# SURF1 SURF1-like protein, Sus scrofa [A0A287B4H7]

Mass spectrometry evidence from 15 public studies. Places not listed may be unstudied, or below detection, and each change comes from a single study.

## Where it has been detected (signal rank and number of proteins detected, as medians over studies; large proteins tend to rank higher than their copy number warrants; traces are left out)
* anterior pituitary cells; rank 780 of 6400 (1 study)
* cecum; rank 1000 of 3500 (1 study)
* proximal colon; rank 1100 of 3500 (1 study)
* distal colon; rank 1100 of 3200 (1 study)
* heart left ventricle; rank 1100 of 3500 (1 study)
* jejunum; rank 1200 of 3500 (1 study)
* duodenum; rank 1200 of 3500 (1 study)
* liver; rank 1500 of 5600 (1 study)
* ileum; rank 1200 of 3300 (1 study)
* stomach fundus; rank 1100 of 2400 (1 study)
* stomach pylorus; rank 1300 of 3000 (1 study)
* caudate nucleus; rank 1700 of 5100 (1 study)
* heart; rank 1200 of 2400 (1 study)
* pancreatic ductal organoids; rank 2400 of 8300 (1 study)
* longissimus dorsi muscle; rank 1900 of 5100 (1 study)
* granulosa cells; rank 1500 of 3100 (1 study)
* kidney; rank 1600 of 3300 (1 study)
* lung; rank 1900 of 4600 (1 study)
* cerebral cortex; rank 2200 of 4600 (1 study)
* pancreas; rank 2900 of 6500 (2 studies, 2000 to 3700)
* lung; rank 2900 of 6100 (1 study)
* skeletal muscle; rank 2100 of 3000 (1 study)